== Bacteroides thetaiotaomicron BT_3558 – Putative endonuclease ==

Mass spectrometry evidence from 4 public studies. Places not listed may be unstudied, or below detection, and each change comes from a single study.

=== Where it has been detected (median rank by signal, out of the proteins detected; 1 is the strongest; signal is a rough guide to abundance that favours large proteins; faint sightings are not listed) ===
* cultured cells | rank 1200 of 2000 (2 studies, 1100 to 1300)

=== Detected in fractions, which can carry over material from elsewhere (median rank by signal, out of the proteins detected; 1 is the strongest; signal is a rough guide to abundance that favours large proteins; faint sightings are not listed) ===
* cultured cells, membranes | rank 240 of 3200 (1 study)
* cultured cells, outer membrane vesicles | rank 150 of 760 (1 study)